Title: Proteome of the Drosophila melanogaster larval midgut 4 h before puparium formation (rows 1–400 of 2405)

Whole midguts were dissected from w1118 Drosophila melanogaster larvae 4 h before puparium formation, while the larval gut is still intact. At the onset of metamorphosis a pulse of the steroid hormone ecdysone triggers destruction of the larval midgut by autophagy-dependent cell death. This profile is the starting point before that process.

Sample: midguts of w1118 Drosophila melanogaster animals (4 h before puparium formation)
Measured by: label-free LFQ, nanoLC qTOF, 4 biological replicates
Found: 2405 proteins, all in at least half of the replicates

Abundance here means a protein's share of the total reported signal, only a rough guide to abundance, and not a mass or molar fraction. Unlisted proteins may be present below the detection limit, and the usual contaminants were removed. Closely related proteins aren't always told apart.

Actin-5C (Act5C): 20000 ppm; LP12095p (Pebp1): 20000 ppm; Alcohol dehydrogenase (Adh): 16000 ppm; Myosin heavy chain, muscle (Mhc): 15000 ppm; Alpha spectrin, isoform D (alpha-Spec): 8900 ppm; Eukaryotic translation elongation factor 2 (eEF2): 7700 ppm; V-type proton ATPase catalytic subunit A isoform 2 (Vha68-2): 7300 ppm; ADP,ATP carrier protein (sesB): 7200 ppm; Fatty acid synthase 1, isoform C (CG3523-RA): 6900 ppm; ATP synthase subunit beta, mitochondrial (ATPsynbeta): 6800 ppm; Terribly reduced optic lobes, isoform AR (trol): 6600 ppm; Protein disulfide-isomerase (Pdi): 6600 ppm; DUF753 domain-containing protein (Dmel\CG13492): 6300 ppm; Clathrin heavy chain (Chc): 5500 ppm.
Aldehyde dehydrogenase (Aldh): 5300 ppm; Spectrin beta chain (beta-Spec): 5000 ppm; Tubulin beta-1 chain (betaTub56D): 4900 ppm; Heat shock 70 kDa protein cognate 4 (Hsc70-4): 4800 ppm; ATP synthase subunit alpha, mitochondrial (blw): 4800 ppm; Tubulin alpha-1 chain (alphaTub84B/alphaTub84D): 4700 ppm; V-type proton ATPase subunit B (Vha55): 4600 ppm; RE54693p (Acsx5): 4600 ppm; Aconitate hydratase (Irp-1B): 4500 ppm; Elongation factor 1-alpha 1 (eEF1alpha1/eEF1alpha2): 4400 ppm; Catalase (Cat): 4100 ppm; Pyruvate carboxylase (PCB): 4100 ppm; Myosin heavy chain, non-muscle (zip): 4100 ppm; Isocitrate dehydrogenase (Idh): 4000 ppm.
Heat shock protein 83 (Hsp83): 4000 ppm; Glycerol-3-phosphate dehydrogenase [NAD(+)], cytoplasmic (Gpdh1): 3900 ppm; FI19014p1 (Fim): 3900 ppm; Endoplasmic reticulum chaperone BiP (Hsc70-3): 3700 ppm; Glycoprotein 93 (Gp93): 3700 ppm; Cytochrome P450 9b2 (Cyp9b2): 3700 ppm; Acyl-coenzyme A oxidase (Q9VMD7): 3700 ppm; Cathepsin D (cathD): 3600 ppm; Voltage-dependent anion-selective channel (porin): 3500 ppm; 14-3-3 protein zeta (14-3-3zeta): 3400 ppm; Karst, isoform A (kst): 3400 ppm; Paramyosin, long form (Prm): 3400 ppm; Eukaryotic initiation factor 4A (eIF4A): 3400 ppm; 14-3-3 protein epsilon (14-3-3epsilon): 3300 ppm.
Fatty acid bindin protein, isoform B (fabp): 3300 ppm; Unconventional myosin IC (Myo61F): 3300 ppm; Glyceraldehyde-3-phosphate dehydrogenase 2 (Gapdh2): 3300 ppm; Staphylococcal nuclease domain-containing protein 1 (Tudor-SN): 3300 ppm; Aspartate aminotransferase (Got2): 3200 ppm; CG9914, isoform A (Had1): 3100 ppm; Regucalcin homologue (regucalcin): 3100 ppm; Moesin, isoform K (Moe): 3100 ppm; Small ribosomal subunit protein eS1 (RpS3A): 3100 ppm; Aconitate hydratase, mitochondrial (Acon): 3000 ppm; Arginine kinase 1 (Argk1): 3000 ppm; Heat shock protein 60A (Hsp60A): 3000 ppm; RE01528p (Dmel\CG4563): 3000 ppm; Transitional endoplasmic reticulum ATPase TER94 (TER94): 2900 ppm.
Small ribosomal subunit protein uS3 (RpS3): 2800 ppm; Probable citrate synthase, mitochondrial (Cs1): 2800 ppm; Acyl-CoA-binding protein homolog (Acbp2): 2800 ppm; V-type proton ATPase subunit E (Vha26): 2800 ppm; Large ribosomal subunit protein uL4 (RpL4): 2700 ppm; Peroxiredoxin 2 (Prx2): 2700 ppm; alanine transaminase (Alat): 2600 ppm; Aldo-keto reductase 1B (Ar1): 2600 ppm; SD11922p (Spn55B): 2600 ppm; Malate dehydrogenase, mitochondrial (Mdh2): 2500 ppm; RE21974p (Tm1): 2500 ppm; Short/branched chain specific acyl-CoA dehydrogenase, mitochondrial (GH07925p): 2500 ppm; Acyl-CoA binding protein 4 (Acbp4): 2500 ppm; Protein disulfide-isomerase (ERP60): 2500 ppm.
Acyl-CoA synthetase long-chain, isoform C (Acsl): 2500 ppm; Phosphate carrier protein, mitochondrial (Mpcp2): 2400 ppm; EH domain containing protein (Past1): 2400 ppm; AT02348p (UQCR-C2): 2400 ppm; Small ribosomal subunit protein RACK1 (Rack1): 2400 ppm; V-type proton ATPase subunit C (Vha44): 2400 ppm; Acyl-CoA binding protein 6, isoform A (Acbp6): 2400 ppm; Small ribosomal subunit protein uS2 (sta): 2400 ppm; Probable methylmalonate-semialdehyde/malonate-semialdehyde dehydrogenase [acylating], mitochondrial (CG17896): 2400 ppm; Glutathione S-transferase D1 (GstD1): 2400 ppm; Elongation factor 1-gamma (eEF1gamma): 2400 ppm; V-type proton ATPase subunit H (VhaSFD): 2400 ppm; Calreticulin (Calr): 2300 ppm; Probable cytochrome P450 9f2 (Cyp9f2): 2300 ppm.
Nucleosome remodeling factor-38kD, isoform C (Nurf-38): 2300 ppm; Large ribosomal subunit protein uL30 (RpL7): 2300 ppm; IP11040p (Dmel\CG18547): 2300 ppm; Calmodulin (Cam): 2300 ppm; 3-hydroxyisobutyrate dehydrogenase, mitochondrial (Hibadh): 2200 ppm; Small ribosomal subunit protein uS4 (RpS9): 2200 ppm; CG9331, isoform A (Q9VIJ0): 2200 ppm; Small ribosomal subunit protein eS7 (RpS7): 2200 ppm; Small ribosomal subunit protein eS8 (RpS8): 2200 ppm; RE03883p (Dmel\CG13321): 2100 ppm; Protein mesh (mesh): 2100 ppm; Enolase (Eno): 2100 ppm; GDP dissociation inhibitor, isoform A (Gdi): 2100 ppm; unknown, partial (ACH73352.1): 2100 ppm.
Sodium/potassium-transporting ATPase subunit alpha (Atpalpha): 2100 ppm; Maltase A1 (Mal-A1): 2100 ppm; Transgelin (Chd64): 2100 ppm; Peroxisomal multifunctional enzyme type 2 (Mfe2): 2100 ppm; Cofilin/actin-depolymerizing factor homolog (tsr): 2000 ppm; CG7920, isoform A (anon-WO0153538.36): 2000 ppm; RH03540p (Dmel\CG15347): 2000 ppm; Bent, isoform I (bt): 2000 ppm; Trifunctional enzyme subunit alpha, mitochondrial (Mtpalpha): 2000 ppm; Jonah 65Aiv (Jon65Aiv): 2000 ppm; Fructose-bisphosphate aldolase (Ald1): 2000 ppm; FI01423p (GstE3): 2000 ppm; Papilin (Ppn): 2000 ppm; Acyl-CoA binding protein 5 (Acbp5): 1900 ppm.
Aldehyde oxidase 1 (AOX1): 1900 ppm; Juvenile hormone epoxide hydrolase 3 (Jheh3): 1900 ppm; CG6543, isoform A (Echs1): 1900 ppm; Acetyl-CoA carboxylase, isoform B (ACC): 1900 ppm; Mitochondrial-processing peptidase subunit beta (UQCR-C1): 1800 ppm; Pyruvate kinase (Pyk): 1800 ppm; Small ribosomal subunit protein uS5 (RpS2): 1800 ppm; Histone H2B (His2B): 1800 ppm; Large ribosomal subunit protein uL10 (RpLP0): 1800 ppm; Thioredoxin domain-containing protein 5 homolog (prtp): 1800 ppm; Dynein heavy chain, cytoplasmic (Dhc64C): 1800 ppm; propanoyl-CoA C-acyltransferase (Dmel\CG17597): 1800 ppm; FXNA-like protease (Dmel\CG11961): 1800 ppm; CG2918, isoform A (EG:25E8.1): 1800 ppm.
CG3609, isoform A (Dmel\CG3609): 1800 ppm; CG1532, isoform A (Dmel\CG1532): 1800 ppm; Small ribosomal subunit protein uS7A (RpS5a): 1700 ppm; Reticulon-like protein (Rtnl1): 1700 ppm; ATP synthase subunit O, mitochondrial (ATPsynO): 1700 ppm; Nucleoside diphosphate kinase (awd): 1700 ppm; BcDNA.GH08312 (Sap-r): 1700 ppm; Aldehyde dehydrogenase (Aldh-III): 1700 ppm; Neural conserved at 73EF, isoform I (Nc73EF): 1700 ppm; Small ribosomal subunit protein eS12 (RpS12): 1700 ppm; Malic enzyme (Men): 1700 ppm; Tubulin beta chain (betaTub97EF): 1700 ppm; Small ribosomal subunit protein uS13 (RpS18): 1700 ppm; Coatomer subunit alpha (alphaCOP): 1600 ppm.
Glycogen phosphorylase (Glyp): 1600 ppm; ATP synthase subunit b, mitochondrial (ATPsynB): 1600 ppm; Dipeptidyl peptidase 3 (DppIII): 1600 ppm; ATP synthase subunit gamma, mitochondrial (ATPsyngamma): 1600 ppm; Filamin-A (cher): 1600 ppm; Thioredoxin reductase 1, mitochondrial (Trxr1): 1600 ppm; Large ribosomal subunit protein uL3 (RpL3): 1600 ppm; CG4562, isoform A (Q9VDT3): 1600 ppm; Small ribosomal subunit protein eS4 (RpS4): 1600 ppm; Probable elongation factor 1-beta (eEF1beta): 1600 ppm; Titin (sls): 1500 ppm; Glutamate dehydrogenase, mitochondrial (Gdh): 1500 ppm; Rhea, isoform H (rhea): 1500 ppm; Cytochrome c oxidase subunit 5A, mitochondrial (COX5A): 1500 ppm.
Senescence marker protein-30 (SMP-30) (smp-30): 1500 ppm; Small ribosomal subunit protein uS9 (RpS16): 1500 ppm; Calcium-transporting ATPase sarcoplasmic/endoplasmic reticulum type (SERCA): 1500 ppm; Coatomer subunit gamma (gammaCOP): 1500 ppm; Phosphoglycerate kinase (Pgk): 1500 ppm; Triosephosphate isomerase (Tpi): 1500 ppm; Aminoacylase-1 (CG17109): 1500 ppm; ribosomal protein L23a, partial (RpL23A): 1500 ppm; Malate dehydrogenase (Mdh1): 1500 ppm; Small ribosomal subunit protein uS8A (RpS15Aa/RpS15Ab): 1500 ppm; Eukaryotic translation initiation factor 5A (eEF5): 1500 ppm; Large ribosomal subunit protein uL1 (RpL10Ab): 1400 ppm; Probable isocitrate dehydrogenase [NAD] subunit alpha, mitochondrial (Idh3a): 1400 ppm; Glucosidase II subunit alpha (GCS2alpha): 1400 ppm.
RE37683p (Muc55B): 1400 ppm; GEO07753p1 (Dmel\CG11151): 1400 ppm; RH49330p (Sccpdh2): 1400 ppm; Tropomyosin-2 (Tm2): 1400 ppm; Actin-57B (Act57B): 1400 ppm; Aminopeptidase (CG5839): 1400 ppm; Unconventional myosin ID (Myo31DF): 1400 ppm; Peptidyl-prolyl cis-trans isomerase (Cyp1): 1400 ppm; Apolipophorins (apolpp): 1400 ppm; GH23390p (Dmel\CG6028): 1400 ppm; Large ribosomal subunit protein eL13 (RpL13): 1400 ppm; CG1440, isoform A (Q9W3F6): 1400 ppm; CG7834, isoform A (Etfb): 1300 ppm; Small ribosomal subunit protein uS17 (RpS11): 1300 ppm.
GH07301p (CT9987): 1300 ppm; Glutathione S-transferase S1 (GstS1): 1300 ppm; Protein hu-li tai shao (hts): 1300 ppm; Myosin-2 essential light chain (Mlc-c): 1300 ppm; RE01652p (Dmel\CG12171): 1300 ppm; Dihydrolipoyl dehydrogenase (Dld): 1300 ppm; Probable transaldolase (Taldo): 1300 ppm; ADP-ribosylation factor 1 (Arf1): 1300 ppm; Integrin beta-PS (mys): 1300 ppm; Translationally-controlled tumor protein homolog (Tctp): 1300 ppm; 3-hydroxyacyl-CoA dehydrogenase type-2 (scu): 1300 ppm; Myosin regulatory light chain 2 (Mlc2): 1300 ppm; DSec61alpha (Sec61alpha): 1300 ppm; ATP-citrate synthase (ATPCL): 1300 ppm.
Leukotriene A(4) hydrolase (pepCG10602): 1300 ppm; Muscle-specific protein 300 kDa (Msp300): 1300 ppm; Large ribosomal subunit protein eL20 (RpL18A): 1200 ppm; Tiggrin (Tig): 1200 ppm; Large ribosomal subunit protein eL15 (RpL15): 1200 ppm; Heat shock 70 kDa protein cognate 5 (Hsc70-5): 1200 ppm; 26S proteasome non-ATPase regulatory subunit 1 (Rpn2): 1200 ppm; Succinate dehydrogenase [ubiquinone] flavoprotein subunit, mitochondrial (SdhA): 1200 ppm; Alcohol dehydrogenase class-3 (Fdh): 1200 ppm; RE21371p (CG3884): 1200 ppm; Cellular repressor of E1A-stimulated genes, isoform A (CREG): 1200 ppm; Medium-chain specific acyl-CoA dehydrogenase, mitochondrial (Mcad): 1200 ppm; Electrogenic aspartate/glutamate antiporter Aralar, mitochondrial (Aralar): 1200 ppm; LD24380p, partial (capt): 1200 ppm.
Cathepsin B1, isoform A (CtsB1): 1200 ppm; NADPH--cytochrome P450 reductase (Cpr): 1200 ppm; Superoxide dismutase [Cu-Zn] (Sod1): 1200 ppm; Peptidyl-prolyl cis-trans isomerase (Dmel\CG2852): 1200 ppm; Maltase A6, isoform C (Mal-A6): 1100 ppm; Glutactin (Glt): 1100 ppm; Sec23 ortholog, isoform A (Sec23): 1100 ppm; Ribosomal protein L6, isoform A (RpL6): 1100 ppm; Dipeptidase B, isoform A (Dip-B): 1100 ppm; Integrin alpha-PS3 (scb): 1100 ppm; Cytochrome c1, isoform A (Cyt-c1): 1100 ppm; Alpha-actinin, sarcomeric (Actn): 1100 ppm; SD05439p1 (Dmel\CG10512): 1100 ppm; V-type proton ATPase subunit a (Vha100-2): 1100 ppm.
CG7433, isoform A (CG7433): 1100 ppm; E1 ubiquitin-activating enzyme (Uba1): 1100 ppm; Troponin T, skeletal muscle (up): 1100 ppm; Drosophila dodeca-satellite protein 1 (Dp1): 1100 ppm; Large ribosomal subunit protein uL16 (RpL10): 1100 ppm; Translocon-associated protein subunit delta (Tapdelta): 1100 ppm; Aminotransferase (Got1): 1100 ppm; Small ribosomal subunit protein eS28 (RpS28b): 1100 ppm; NADH-ubiquinone oxidoreductase 75 kDa subunit, mitochondrial (ND-75): 1100 ppm; GEO07453p1 (RpL26): 1100 ppm; V-type proton ATPase subunit d 1 (VhaAC39-1): 1100 ppm; GH01508p (Jon65Aiii): 1100 ppm; Citrate transport protein (sea): 1000 ppm; GTP-binding nuclear protein Ran (Ran): 1000 ppm.
Coatomer subunit beta (betaCOP): 1000 ppm; Large ribosomal subunit protein eL18 (RpL18): 1000 ppm; Coatomer subunit beta' (beta'COP): 1000 ppm; Putative ATP synthase subunit f, mitochondrial (ATPsynF): 1000 ppm; Hsc70Cb, isoform A (Hsc70Cb): 1000 ppm; Prohibitin 1 (Phb1): 1000 ppm; Putative hydroxypyruvate isomerase (Gip): 990 ppm; Large ribosomal subunit protein uL2 (RpL8): 990 ppm; Glucose-6-phosphate isomerase (Pgi): 980 ppm; 26-29kD-proteinase (26-29-p): 970 ppm; Serine protease K12H4.7 (Dmel\CG9953): 970 ppm; Laminin subunit alpha (LanA): 970 ppm; trypsin (sphe): 970 ppm; bcn92: 960 ppm.
Large ribosomal subunit protein uL14 (RpL23): 950 ppm; Polyadenylate-binding protein (pAbp): 940 ppm; Muscle-specific protein 20 (Mp20): 930 ppm; Large ribosomal subunit protein P1 (RpLP1): 930 ppm; CG7461, isoform B (Acadvl): 920 ppm; Troponin I (wupA): 920 ppm; CG9674, isoform F (Glts): 920 ppm; Sec31 ortholog, isoform B (Sec31): 920 ppm; GH14779p (Dmel\CG7054): 920 ppm; small monomeric GTPase (Sar1): 910 ppm; Large ribosomal subunit protein eL28 (RpL28): 900 ppm; Large ribosomal subunit protein uL18 (RpL5): 900 ppm; 26S proteasome regulatory complex subunit p97 (Rpn1): 900 ppm; FI02050p (ninaD): 900 ppm.
SD07650p (Argl): 900 ppm; Vinculin (Vinc): 890 ppm; BcDNA.GH10614 (Ar3): 890 ppm; Profilin (chic): 890 ppm; Viking, isoform A (vkg): 880 ppm; Prohibitin (Phb2): 880 ppm; Cytosolic non-specific dipeptidase 2, isoform C (Cndp2): 880 ppm; Activity-regulated cytoskeleton associated protein 1 (Arc1): 880 ppm; fumarate hydratase (Fum1): 880 ppm; Machete (yip7): 870 ppm; Sodium/potassium-transporting ATPase subunit beta-1 (nrv1): 870 ppm; Large ribosomal subunit protein eL8 (RpL7A): 870 ppm; FI03416p (Ugt37D1): 860 ppm; Dipeptidase C, isoform A (Dip-C): 860 ppm.
alpha esterase, partial (AAB01149.1): 860 ppm; HL08109p (Acaa): 850 ppm; Lamin-C (LamC): 850 ppm; Cytochrome c-2 (Cyt-c-p): 850 ppm; Cytochrome c oxidase subunit 2 (mt:CoII): 850 ppm; Large ribosomal subunit protein uL5 (RpL11): 850 ppm; Puromycin-sensitive aminopeptidase (Psa-RC): 850 ppm; Uncharacterized protein, isoform A (Dmel\CG31086): 850 ppm; Histone H3 (His3): 850 ppm; GH07575p (Dmel\CG10912): 840 ppm; Small ribosomal subunit protein eS6 (RpS6): 840 ppm; CG7470, isoform A (P5CS): 830 ppm; Trypsin gamma (gammaTry/deltaTry): 830 ppm; Eukaryotic translation initiation factor 3 subunit A (eIF3a): 830 ppm.
V-type proton ATPase subunit G (Vha13): 830 ppm; Mitochondrial 2-oxoglutarate/malate carrier protein (Dmel\CG1907): 820 ppm; Large ribosomal subunit protein eL24 (RpL24): 820 ppm; FI01544p (Rab1): 820 ppm; Small ribosomal subunit protein eS10B (RpS10b): 820 ppm; Glutathione S-transferase D2 (GstD2): 810 ppm; ATP synthase, delta subunit, isoform A (ATPsyndelta): 810 ppm; Fatty acid (Long chain) transport protein, isoform A (Fatp): 810 ppm; ATP synthase subunit d, mitochondrial (ATPsynD): 810 ppm; Aspartyl-tRNA synthetase, isoform A (Aats-asp): 810 ppm; RE01730p (Swim): 800 ppm; V-type proton ATPase subunit D 1 (Vha36-1): 800 ppm; Short stop, isoform H (shot): 800 ppm; RS14_DROME 40S ribosomal protein S14 (RpS14a): 800 ppm.
MIP26555p1 (Dmel\CG5958): 790 ppm; CG9380, isoform D (Dmel\CG9380): 790 ppm; acetyl-CoA C-acyltransferase (Mtpbeta): 780 ppm; Surfeit locus protein 4 homolog (Surf4): 780 ppm; Walrus, isoform A (wal): 780 ppm; Histone H4 (His4): 780 ppm; LP05220p (Sec24CD): 770 ppm; Small ribosomal subunit protein eS19A (RpS19a): 770 ppm; Sphingosine-1-phosphate lyase (Sply): 770 ppm; 40S ribosomal protein S27 (RpS27): 770 ppm; Adenylate kinase 2 (Ak2): 770 ppm; DnaJ-like-2, isoform A (Droj2): 760 ppm; Cytochrome c oxidase subunit 4, isoform A (COX4): 760 ppm; Alpha-Esterase-4 (alpha-Est4): 760 ppm.
Cathepsin F (CtsF): 750 ppm; Ergic53, isoform A (ergic53): 750 ppm; serine--tRNA ligase (SerRS): 750 ppm; Serine hydroxymethyltransferase (Shmt): 750 ppm; transketolase (Tkt): 740 ppm; Glutathione S-transferase D7 (GstD7): 740 ppm; Large ribosomal subunit protein uL13 (RpL13A): 730 ppm; C-1-tetrahydrofolate synthase, cytoplasmic (pug): 730 ppm; Ras-like GTP-binding protein Rho1 (Rho1): 730 ppm; Trehalose 6-phosphate phosphatase (Tppl): 730 ppm; Threonyl-tRNA synthetase, isoform B (Aats-thr): 730 ppm; Eukaryotic translation initiation factor 2 subunit 3 (eIF2gamma): 720 ppm; Eip55E, isoform A (Eip55E): 720 ppm; E3 ubiquitin-protein ligase listerin (Ltn1): 720 ppm.
Fructose-1,6-bisphosphatase, isoform F (Fbp): 720 ppm; CG4365, isoform A (Q9VPB3): 710 ppm; UDP-glucose 4-epimerase (Gale): 710 ppm; Juvenile hormone epoxide hydrolase 1 (Jheh1): 710 ppm; 40S ribosomal protein S15 (RpS15): 700 ppm; 40S ribosomal protein S24 (RpS24): 700 ppm; Histone H1 (His1): 700 ppm; Pyruvate dehydrogenase E1 component subunit alpha (l(1)G0334): 700 ppm; 26S proteasome regulatory subunit 8 (Rpt6): 700 ppm; CG8128, isoform A (CG8128): 690 ppm; NADH dehydrogenase [ubiquinone] 1 alpha subcomplex subunit 10, mitochondrial (ND-42): 690 ppm; Large ribosomal subunit protein uL6 (RpL9): 690 ppm; Glutathione S transferase E12, isoform A (GstE12): 680 ppm; 26S proteasome regulatory complex subunit p39A (Rpn9): 680 ppm.
Large ribosomal subunit protein eL19 (RpL19): 680 ppm; Rho GDP-dissociation inhibitor 3 (RhoGDI): 680 ppm; ATP-binding cassette sub-family D member 1 (Abcd1): 670 ppm; Regulatory particle triple-A ATPase 4 (Rpt4): 670 ppm; Larval serum protein 1 gamma chain (Lsp1gamma): 670 ppm; Juvenile hormone-inducible protein 26 (JhI-26): 670 ppm; Large ribosomal subunit protein eL43 (RpL37A): 670 ppm; CG5084, isoform A (Dmel\CG5084): 670 ppm; Unextended protein (uex): 670 ppm; Alanine--tRNA ligase, cytoplasmic (AlaRS): 660 ppm; CG4729, isoform E (Agpat3): 660 ppm; Eukaryotic translation initiation factor 3 subunit E (eIF3e): 660 ppm; Small ribosomal subunit protein eS17 (RpS17): 660 ppm; Large ribosomal subunit protein eL14 (RpL14): 660 ppm.
Collagen alpha-1(IV) chain (Col4a1): 660 ppm; Proteasome subunit alpha type-5 (Prosalpha5): 660 ppm; GH09123p (Dmel\CG3987): 650 ppm; Carnitine O-Acetyl-Transferase, isoform B (CRAT): 650 ppm; Dolichyl-diphosphooligosaccharide--protein glycosyltransferase 48 kDa subunit (Ost48): 650 ppm; Sorbitol dehydrogenase (Sord2): 650 ppm; Prolyl endopeptidase (Dmel\CG5355): 650 ppm; Eukaryotic translation initiation factor 3 subunit B (eIF3b): 640 ppm; Nascent polypeptide-associated complex subunit alpha (Nacalpha): 640 ppm; Histone H2A.v (His2Av): 640 ppm; 2-hydroxyacyl-CoA lyase (Hacl): 640 ppm; Ubiquitin-ribosomal protein eS31 fusion protein (RpS27A/Ubi-p63E/RpL40): 640 ppm; NADH dehydrogenase (Ubiquinone) 39 kDa subunit, isoform A (ND-39): 630 ppm; GH27579p (grsm): 630 ppm.
Probable 26S proteasome non-ATPase regulatory subunit 3 (Rpn3): 630 ppm; Aminopeptidase (Dmel\CG8773): 630 ppm; Actin-interacting protein 1 (flr): 630 ppm; GH09876p (BEST:GH09876): 630 ppm; Eukaryotic translation initiation factor 3 subunit C (eIF3c): 630 ppm; Probable cytochrome P450 12a4, mitochondrial (Cyp12a4): 630 ppm; Dolichyl-diphosphooligosaccharide--protein glycosyltransferase subunit 1 (Q76NQ0): 620 ppm; ATP synthase, isoform A (ATPsynG): 620 ppm; Ciboulot, isoform A (cib): 620 ppm; Lysosome-associated membrane glycoprotein 5 (Lamp1): 610 ppm; LD30155p (lost): 610 ppm; Arylalkylamine N-acetyltransferase 1 (speck): 610 ppm; Serine/threonine-protein phosphatase PP2A 65 kDa regulatory subunit (Pp2A-29B): 610 ppm; Uncharacterized protein, isoform A (CG10576): 610 ppm.
Glutathione S transferase O3 (GstO3): 610 ppm; T-complex protein 1 subunit beta (CCT2): 610 ppm; Protein disulfide-isomerase A6 homolog (CaBP1): 600 ppm; Short-chain dehydrogenase/reductase 3 (Ldsdh1): 600 ppm; NADH dehydrogenase [ubiquinone] flavoprotein 1, mitochondrial (ND-51): 600 ppm; Glutamine synthetase 2 cytoplasmic (Gs2): 600 ppm; 26S proteasome regulatory complex subunit p48B (Rpt1): 590 ppm; 26S proteasome non-ATPase regulatory subunit 6 (Rpn7): 590 ppm.

Actin, spectrins, V-type ATPase subunits, mitochondrial ATP synthase and lipid-metabolism enzymes such as fatty acid synthase and acyl-CoA oxidase rank high, as expected for an absorptive epithelium. Cathepsin D is among the most abundant proteins, reflecting a prominent lysosomal compartment. Muscle myosin heavy chain and paramyosin come from the visceral muscle that wraps the midgut.